Arabidopsis thaliana Probable calcium-binding protein CML13 (CML13)

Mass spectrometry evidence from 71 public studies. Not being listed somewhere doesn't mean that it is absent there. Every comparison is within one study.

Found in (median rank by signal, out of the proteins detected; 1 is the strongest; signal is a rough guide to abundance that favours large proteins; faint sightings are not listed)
* leaf epidermis (Arabidopsis thaliana with Fusarium graminearum)  rank 270 of 3600 (1 study)
* leaf epidermis  rank 440 of 3700 (1 study)
* cell suspension culture  rank 590 of 4800 (1 study)
* root  rank 730 of 4800 (7 studies, 300 to 4300)
* seedling  rank 810 of 3800 (20 studies, middle half 450 to 1200)
* shoot  rank 970 of 5200 (4 studies, 780 to 4000)
* leaf  rank 720 of 2600 (14 studies, middle half 560 to 1000)
* rosette  rank 950 of 3800 (3 studies, 790 to 1100)
* whole plant  rank 1200 of 4800 (4 studies, 440 to 2200)
* mature pollen  rank 1200 of 3700 (1 study)
* dry seed  rank 1100 of 2800 (1 study)
* cultured cells  rank 1500 of 3500 (3 studies, 620 to 2000)
* seedling (Arabidopsis thaliana with Actinacidiphila cocklensis)  rank 1600 of 2400 (1 study)
* seed  rank 3200 of 7800 (1 study)

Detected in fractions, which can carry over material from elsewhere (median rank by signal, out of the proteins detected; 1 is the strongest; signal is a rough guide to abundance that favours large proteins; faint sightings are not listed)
* seedling, heat-stable proteome  rank 61 of 650 (1 study)
* germinating seed, heat-stable proteome  rank 88 of 490 (1 study)
* hypocotyl, cytosol  rank 280 of 2900 (1 study)
* leaf, membranes  rank 300 of 2600 (1 study)
* cell suspension culture, soluble fraction  rank 470 of 6000 (1 study)
* rosette, apoplast  rank 240 of 820 (1 study)
* leaf apoplast, apoplastic fluid  rank 430 of 1800 (1 study)
* leaf apoplast, apoplastic fluid (Arabidopsis thaliana with Albugo laibachii)  rank 490 of 2000 (1 study)
* leaf apoplast, apoplastic fluid (Arabidopsis thaliana with Albugo candida)  rank 540 of 2000 (1 study)
* seed, monosomes  rank 990 of 5900 (1 study)
* root, plasma membrane  rank 940 of 4800 (1 study)

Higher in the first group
* cold (5 °C, 7 days) at low light vs 20 °C at standard light, both with dexamethasone, in leaves of hydroponically grown Arabidopsis thaliana plants carrying dexamethasone-inducible Agrobacterium ipt (DEX:IPT): 2.7-fold
* cold (5 °C, 7 days) in the dark vs 20 °C at standard light, both with dexamethasone, in leaves of hydroponically grown Arabidopsis thaliana plants carrying dexamethasone-inducible Agrobacterium ipt (DEX:IPT): 2.7-fold
* 48 h vs 26 h after imbibition, in seeds of Arabidopsis thaliana Col-0: 5-fold (n=3)
* 72 h vs 48 h after imbibition, in seeds of Arabidopsis thaliana Col-0: 2.2-fold (n=3)
* imbibed (48 h) vs freshly harvested seeds, polysomal fraction, in seeds of Arabidopsis thaliana accession Col-0: 8-fold (n=3)
* nitrogen starvation vs control with nitrogen, in Arabidopsis thaliana Col-0 plants: 1.5-fold (n=4)

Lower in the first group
* cold acclimation vs non-acclimated, in apoplastic cell wall-associated proteins extracted with CaCl2 from rosettes of Arabidopsis thaliana accession Col-0: 1.6-fold (n=4)
* Cvi-0 vs Col-0, imbibed seeds, monosomal fraction, in seeds of Arabidopsis thaliana accession Cvi-0 vs seeds of Arabidopsis thaliana accession Col-0: 6.8-fold (n=3)
* Cvi-0 vs Col-0, imbibed seeds, polysomal fraction, in seeds of Arabidopsis thaliana accession Cvi-0 vs seeds of Arabidopsis thaliana accession Col-0: 3.3-fold (n=3)
* 96 h white light vs 0 h (etiolated), in whole seedlings of Arabidopsis thaliana Col-0 grown 3 days in the dark: 1.5-fold (n=3)
* 150 mM NaCl for 2 days vs untreated, in Col-0, in seedlings of Arabidopsis thaliana Col-0: 1.5-fold (n=3)

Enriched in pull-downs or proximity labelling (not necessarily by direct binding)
* SPL-GFP anti-GFP pull-down vs input, in anti-GFP pull-downs from nuclear extracts of induced inflorescences of Arabidopsis thaliana pSPL:SPL-GFP pAP1:AP1-GR ap1 cal plants at 9 days after induction vs nuclear extracts of induced inflorescences of Arabidopsis thaliana pSPL:SPL-GFP pAP1:AP1-GR ap1 cal plants at 9 days after induction: 5.3-fold (n=4)
* YFP-RH3 pull-down vs untransformed control, Pst DC3000 (HopZ1a) inoculated, in anti-GFP pull-downs from leaves of adult Arabidopsis thaliana plants inoculated with Pseudomonas syringae pv. tomato DC3000 (HopZ1a): 3.9-fold (n=3)
* 3HA-FBW2 pull-down vs Col-0 control, in anti-HA immunoprecipitates from Arabidopsis thaliana seedlings: 5-fold (n=4)
* 3HA-FBW2 pull-down in ago1-27 mutant vs Col-0 control, in anti-HA immunoprecipitates from Arabidopsis thaliana seedlings: 5.2-fold (n=4)
* TurboID-YFP-LTI6b pull-down vs untagged rhm1-1 background, in streptavidin pull-downs from biotin-treated rhm1-1 mutant seedlings expressing TurboID-YFP-LTI6b vs streptavidin pull-downs from biotin-treated rhm1-1 mutant seedlings without TurboID construct: quantified only in LTI6b in rhm1-1 (n=3)
* AtMC3-GFP pull-down vs wild-type (no GFP) pull-down, both well-watered, in anti-GFP pull-downs from 3-week-old Arabidopsis thaliana plants: 4.7-fold (n=4)
* AtMC3-GFP pull-down vs wild-type (no GFP) pull-down, both after water withdrawal for 5 days, in anti-GFP pull-downs from 3-week-old Arabidopsis thaliana plants: 11-fold (n=4)

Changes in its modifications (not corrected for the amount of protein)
* K135 ubiquitination (K-ε-GG) (Q94AZ4): dexamethasone (10 µM, 6 h, VND7 induction) vs mock, in VND7-VP16-GR line, in 10-day-old Arabidopsis thaliana seedlings: quantified only in VND7 DEX (n=4)